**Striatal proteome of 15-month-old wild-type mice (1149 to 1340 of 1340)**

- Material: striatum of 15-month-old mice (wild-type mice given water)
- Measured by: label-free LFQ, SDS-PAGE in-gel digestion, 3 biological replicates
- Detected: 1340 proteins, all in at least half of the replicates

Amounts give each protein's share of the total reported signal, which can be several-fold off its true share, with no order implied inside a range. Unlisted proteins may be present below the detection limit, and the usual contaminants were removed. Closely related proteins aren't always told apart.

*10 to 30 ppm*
- Lysophosphatidylserine lipase ABHD12 (Abhd12) [Q99LR1]
- Medium-chain specific acyl-CoA dehydrogenase, mitochondrial (Acadm) [P45952]
- Acetylcholinesterase (Ache) [P21836]
- Acyl-coenzyme A thioesterase 1 (Acot1/Acot2) [O55137]
- Low molecular weight phosphotyrosine protein phosphatase (Acp1) [Q561M1]
- Adenylosuccinate lyase (Adsl) [P54822]
- Mitochondrial inner membrane m-AAA protease component AFG3L2 (Afg3l2) [Q8JZQ2]
- Arf-GAP domain and FG repeat-containing protein 1 (Agfg1) [Q8K2K6]
- Aminoacyl tRNA synthase complex-interacting multifunctional protein 1 (Aimp1) [P31230]
- THO complex subunit 4 (Alyref) [O08583]
- Acidic leucine-rich nuclear phosphoprotein 32 family member B (Anp32b) [Q9EST5]
- AP-1 complex subunit mu-1 (Ap1m1) [P35585]
- ADP-ribosylation factor 6 (Arf6) [P62331]
- ADP-ribosylation factor GTPase-activating protein 1 (Arfgap1) [Q9EPJ9]
- Armadillo repeat-containing protein 1 (Armc1) [Q9D7A8]
- Damage-control phosphatase ARMT1 (Armt1) [A6H630]
- Sodium/potassium-transporting ATPase subunit beta-3 (Atp1b3) [P97370]
- BAG family molecular chaperone regulator 5 (Bag5) [Q8CI32]
- Large proline-rich protein BAG6 (Bag6) [Q9Z1R2]
- Branched-chain-amino-acid aminotransferase, cytosolic (Bcat1) [P24288]
- Breakpoint cluster region protein (Bcr) [Q6PAJ1]
- Biliverdin reductase A (Blvra) [Q9CY64]
- Calcium-binding and coiled-coil domain-containing protein 1 (Calcoco1) [Q8CGU1]
- Serine/threonine-protein kinase MRCK beta (Cdc42bpb) [Q7TT50]
- Cadherin-13 (Cdh13) [Q9WTR5]
- Phosphatidate cytidylyltransferase 2 (Cds2) [Q99L43]
- Centromere protein V (Cenpv) [Q9CXS4]
- Charged multivesicular body protein 2a (Chmp2a) [Q9DB34]
- Cytoskeleton-associated protein 5 (Ckap5) [A2AGT5]
- Clusterin (Clu) [Q06890]
- Coronin-7 (Coro7) [Q9D2V7]
- Chondroitin sulfate proteoglycan 5 (Cspg5) [Q71M36]
- Cullin-2 (Cul2) [Q9D4H8]
- Cullin-5 (Cul5) [Q9D5V5]
- Serine/threonine-protein kinase DCLK2 (Dclk2) [Q6PGN3]
- 2,4-dienoyl-CoA reductase [(3E)-enoyl-CoA-producing], mitochondrial (Decr1) [Q9CQ62]
- Diacylglycerol kinase iota (Dgki) [D3YWQ0]
- ATP-dependent RNA helicase DHX15 (Dhx15) [O35286]
- DnaJ homolog subfamily B member 2 (Dnajb2) [Q9QYI5]
- Enoyl-CoA delta isomerase 1, mitochondrial (Eci1) [P42125]
- Eukaryotic translation initiation factor 2 subunit 3, X-linked (Eif2s3x/Eif2s3y) [Q9Z0N1]
- EARP and GARP complex-interacting protein 1 (Eipr1) [Q8K0G5]
- EPM2A-interacting protein 1 (Epm2aip1) [Q8VEH5]
- Electron transfer flavoprotein-ubiquinone oxidoreductase, mitochondrial (Etfdh) [Q921G7]
- Persulfide dioxygenase ETHE1, mitochondrial (Ethe1) [Q9DCM0]
- Phenylalanine--tRNA ligase alpha subunit (Farsa) [Q8C0C7]
- Phenylalanine--tRNA ligase beta subunit (Farsb) [Q9WUA2]
- Ferrochelatase, mitochondrial (Fech) [P22315]
- Peptidyl-prolyl cis-trans isomerase FKBP2 (Fkbp2) [P45878]
- Flotillin-2 (Flot2) [Q60634]
- Fibronectin type III and SPRY domain-containing protein 1 (Fsd1) [Q7TPM6]
- ATPase GET3 (Get3) [O54984]
- Glutathione hydrolase 7 (Ggt7) [Q99JP7]
- PDZ domain-containing protein GIPC1 (Gipc1) [Q9Z0G0]
- Glutaredoxin-3 (Glrx3) [Q9CQM9]
- GMP synthase [glutamine-hydrolyzing] (Gmps) [Q3THK7]
- Guanine nucleotide-binding protein-like 1 (Gnl1) [P36916]
- Glucosamine-6-phosphate deaminase 1 (Gnpda1) [O88958]
- G-protein coupled receptor 37-like 1 (Gpr37l1) [Q99JG2]
- Metabotropic glutamate receptor 5 (Grm5) [Q3UVX5]
- GrpE protein homolog 1, mitochondrial (Grpel1) [Q99LP6]
- Glycogen synthase kinase-3 alpha (Gsk3a) [Q2NL51]
- Glutathione reductase, mitochondrial (Gsr) [P47791]
- Guanylate cyclase soluble subunit beta-1 (Gucy1b1) [O54865]
- Very-long-chain (3R)-3-hydroxyacyl-CoA dehydratase 3 (Hacd3) [Q8K2C9]
- Hydroxyacyl-coenzyme A dehydrogenase, mitochondrial (Hadh) [Q61425]
- Histidine--tRNA ligase, cytoplasmic (Hars1) [Q61035]
- Beta-hexosaminidase subunit beta (Hexb) [P20060]
- Huntingtin-interacting protein 1-related protein (Hip1r) [Q9JKY5]
- Heterochromatin protein 1-binding protein 3 (Hp1bp3) [Q3TEA8]
- Hippocalcin-like protein 1 (Hpcal1) [P62748]
- Importin-7 (Ipo7) [Q9EPL8]
- Isovaleryl-CoA dehydrogenase, mitochondrial (Ivd) [Q9JHI5]
- KH domain-containing, RNA-binding, signal transduction-associated protein 1 (Khdrbs1) [Q60749]
- Kinesin-like protein KIF1A (Kif1a) [P33173]
- Leucine carboxyl methyltransferase 1 (Lcmt1) [A2RTH5]
- Leucine-rich repeat LGI family member 3 (Lgi3) [Q8K406]
- Protein lin-7 homolog B (Lin7b) [O88951]
- Latexin (Lxn) [P70202]
- MAP kinase-activating death domain protein (Madd) [Q80U28]
- Microtubule-associated protein 1S (Map1s) [Q8C052]
- MAP7 domain-containing protein 1 (Map7d1) [A2AJI0]
- MAP7 domain-containing protein 2 (Map7d2) [A2AG50]
- Serine/threonine-protein kinase MARK1 (Mark1) [Q8VHJ5]
- Enoyl-[acyl-carrier-protein] reductase, mitochondrial (Mecr) [Q9DCS3]
- Glutathione S-transferase 3, mitochondrial (Mgst3) [Q9CPU4]
- Mannose-6-phosphate isomerase (Mpi) [Q924M7]
- Ras-related protein M-Ras (Mras) [O08989]
- Mitochondrial carrier homolog 1 (Mtch1) [Q791T5]
- Unconventional myosin-Id (Myo1d) [Q5SYD0]
- NAD kinase 2, mitochondrial (Nadk2) [Q8C5H8]
- Neurobeachin (Nbea) [Q9EPN1]
- NADH dehydrogenase [ubiquinone] 1 alpha subcomplex subunit 11 (Ndufa11) [Q9D8B4]
- Neuroligin-3 (Nlgn3) [Q8BYM5]
- Numb-like protein (Numbl) [O08919]
- OCIA domain-containing protein 2 (Ociad2) [Q9D8W7]
- Oxysterol-binding protein-related protein 1 (Osbpl1a) [Q91XL9]
- Oxysterol-binding protein-related protein 8 (Osbpl8) [B9EJ86]
- Proliferation-associated protein 2G4 (Pa2g4) [P50580]
- Serine/threonine-protein kinase PAK 2 (Pak2) [Q8CIN4]
- Programmed cell death protein 10 (Pdcd10) [Q8VE70]
- Programmed cell death protein 6 (Pdcd6) [P12815]
- [Pyruvate dehydrogenase [acetyl-transferring]]-phosphatase 1, mitochondrial (Pdp1) [Q3UV70]
- Peptidyl-prolyl cis-trans isomerase NIMA-interacting 1 (Pin1) [Q9QUR7]
- Phosphatidylinositol 5-phosphate 4-kinase type-2 gamma (Pip4k2c) [Q91XU3]
- Cytoplasmic phosphatidylinositol transfer protein 1 (Pitpnc1) [Q8K4R4]
- Membrane-associated phosphatidylinositol transfer protein 1 (Pitpnm1) [O35954]
- Phospholipid phosphatase 3 (Plpp3) [Q99JY8]
- Plexin-A4 (Plxna4) [Q80UG2]
- Purine nucleoside phosphorylase (Pnp) [P23492]
- NADPH--cytochrome P450 reductase (Por) [P37040]
- Protein phosphatase 1H (Ppm1h) [Q3UYC0]
- Prolyl endopeptidase (Prep) [Q9QUR6]
- Phosphoribosyl pyrophosphate synthase-associated protein 2 (Prpsap2) [Q8R574]
- 26S proteasome non-ATPase regulatory subunit 12 (Psmd12) [Q9D8W5]
- 26S proteasome non-ATPase regulatory subunit 3 (Psmd3) [P14685]
- Phosphoserine phosphatase (Psph) [Q99LS3]
- Ras-related protein Rab-4B (Rab4b) [Q91ZR1]
- Histone-binding protein RBBP4 (Rbbp4) [Q60972]
- GTP-binding protein Rheb (Rheb) [Q921J2]
- Large ribosomal subunit protein uL15 (Rpl27a) [P14115]
- Large ribosomal subunit protein uL3 (Rpl3) [P27659]
- Large ribosomal subunit protein uL18 (Rpl5) [P47962]
- Large ribosomal subunit protein uL30 (Rpl7) [P14148]
- Large ribosomal subunit protein uL6 (Rpl9) [P51410]
- Dolichyl-diphosphooligosaccharide--protein glycosyltransferase subunit 1 (Rpn1) [Q91YQ5]
- Small ribosomal subunit protein eS12 (Rps12) [P63323]
- Small ribosomal subunit protein uS8 (Rps15a) [P62245]
- Ribosomal protein S6 kinase alpha-2 (Rps6ka2) [Q9WUT3]
- RuvB-like 1 (Ruvbl1) [P60122]
- Myotubularin-related protein 5 (Sbf1) [Q6ZPE2]
- Sodium channel protein type 2 subunit alpha (Scn2a) [B1AWN6]
- Sodium channel regulatory subunit beta-2 (Scn2b) [Q56A07]
- Histone-lysine N-methyltransferase SETD7 (Setd7) [Q8VHL1]
- Splicing factor 1 (Sf1) [Q64213]
- SH3 and multiple ankyrin repeat domains protein 2 (Shank2) [Q80Z38]
- Protein shisa-4 (Shisa4) [Q8CA71]
- Sodium/potassium/calcium exchanger 2 (Slc24a2) [Q8BUN9]
- Solute carrier family 2, facilitated glucose transporter member 1 (Slc2a1) [P17809]
- Sodium-driven chloride bicarbonate exchanger (Slc4a10) [Q5DTL9]
- Sodium/calcium exchanger 1 (Slc8a1) [P70414]
- Staphylococcal nuclease domain-containing protein 1 (Snd1) [Q78PY7]
- Small nuclear ribonucleoprotein Sm D2 (Snrpd2) [P62317]
- Spectrin beta chain (Sptbn4) [Q91ZE6]
- Lupus La protein homolog (Ssb) [P32067]
- Serine/threonine-protein kinase 32C (Stk32c) [Q8QZV4]
- Sulfotransferase 4A1 (Sult4a1) [P63046]
- TBC1 domain family member 10B (Tbc1d10b) [Q8BHL3]
- Very-long-chain enoyl-CoA reductase (Tecr) [Q9CY27]
- Talin-1 (Tln1) [P26039]
- Tropomodulin-1 (Tmod1) [P49813]
- Target of Myb1 membrane trafficking protein (Tom1) [O88746]
- Tripartite motif-containing protein 3 (Trim3) [Q9R1R2]
- Thiosulfate sulfurtransferase (Tst) [P52196]
- Tetratricopeptide repeat protein 7B (Ttc7b) [E9Q6P5]
- General vesicular transport factor p115 (Uso1) [Q9Z1Z0]
- Vacuolar protein sorting-associated protein 26B (Vps26b) [Q8C0E2]
- Vacuolar protein sorting-associated protein 53 homolog (Vps53) [Q8CCB4]
- Actin-binding protein WASF3 (Wasf3) [Q8VHI6]
- Exportin-1 (Xpo1) [Q6P5F9]
- Exportin-7 (Xpo7) [Q9EPK7]

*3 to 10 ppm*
- Glycogen debranching enzyme (Agl) [A0A0G2JGI9]
- Alpha-1,3/1,6-mannosyltransferase ALG2 (Alg2) [Q9DBE8]
- Arpin (Arpin) [Q9D0A3]
- Autophagy protein 5 (Atg5) [Q99J83]
- Cytoplasmic FMR1-interacting protein 1 (Cyfip1) [Q7TMB8]
- Thymidylate kinase (Dtymk) [P97930]
- Exocyst complex component 3 (Exoc3) [Q6KAR6]
- Exocyst complex component 4 (Exoc4) [O35382]
- Bis(5'-adenosyl)-triphosphatase (Fhit) [O89106]
- Glutamine amidotransferase-like class 1 domain-containing protein 1 (Gatd1) [Q8BFQ8]
- Glutathione S-transferase kappa 1 (Gstk1) [Q9DCM2]
- Lysine--tRNA ligase (Kars1) [Q99MN1]
- Leucine-rich repeat-containing protein 47 (Lrrc47) [Q505F5]
- ProSAAS (Pcsk1n) [Q9QXV0]
- Ethanolamine-phosphate cytidylyltransferase (Pcyt2) [Q922E4]
- Protein phosphatase 1 regulatory subunit 21 (Ppp1r21) [Q3TDD9]
- Proteasome activator complex subunit 1 (Psme1) [P97371]
- Retinol-binding protein 1 (Rbp1) [Q00915]
- Regulator of G-protein signaling 9 (Rgs9) [O54828]
- Protein S100-A16 (S100a16) [Q9D708]
- Secretory carrier-associated membrane protein 3 (Scamp3) [O35609]
- Sec24 related gene family, member C (S. cerevisiae) (Sec24c) [Q8CGF4]
- Gamma-synuclein (Sncg) [Q9Z0F7]
- Sorting nexin-4 (Snx4) [Q91YJ2]
- Sequestosome-1 (Sqstm1) [Q64337]
- TIP41-like protein (Tiprl) [Q8BH58]
- Transmembrane protein 11, mitochondrial (Tmem11) [Q8BK08]
- Triple functional domain protein (Trio) [Q0KL02]
- Thioredoxin domain-containing protein 5 (Txndc5) [Q91W90]
- Ubiquilin-1 (Ubqln1) [Q8R317]

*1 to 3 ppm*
- Cytochrome b-c1 complex subunit 6, mitochondrial (Uqcrh) [P99028]